## Arf GTPase-activating protein (NCU08811) in Neurospora crassa

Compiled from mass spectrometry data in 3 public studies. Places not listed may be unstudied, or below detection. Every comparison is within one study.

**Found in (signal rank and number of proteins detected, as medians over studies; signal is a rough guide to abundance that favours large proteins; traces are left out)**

• cultured cells	#760 of 3200 (2 studies, 590 to 930)
• mycelium	#1000 of 3600 (1 study)
• conidia	#1300 of 3600 (1 study)